**Boll (Protein boule-like) in Mus musculus**

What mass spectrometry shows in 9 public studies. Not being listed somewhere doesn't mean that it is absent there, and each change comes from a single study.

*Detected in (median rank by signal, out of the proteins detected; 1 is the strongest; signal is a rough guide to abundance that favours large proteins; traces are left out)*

- round spermatids	rank 1200 of 6100 (2 studies, 1100 to 1200)
- testis	rank 1900 of 6600 (6 studies, 1400 to 3600)
- spermatocytes	rank 3200 of 7000 (1 study)
- spermatogonia	rank 5000 of 7300 (1 study)

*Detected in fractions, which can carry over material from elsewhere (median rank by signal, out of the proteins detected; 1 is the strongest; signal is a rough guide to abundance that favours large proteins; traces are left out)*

- pachytene/diplotene/diakinesis spermatocytes, chromatin	rank 290 of 2000 (1 study)

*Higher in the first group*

- sorted male germ cells from mouse testis; early pachytene vs zygotene spermatocytes: 2.4× (n=3)
- sorted male germ cells from mouse testis; early diplotene vs late pachytene spermatocytes: 2.1× (n=3)

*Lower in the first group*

- sorted male germ cells from mouse testis; zygotene vs leptotene spermatocytes: 2× (n=3)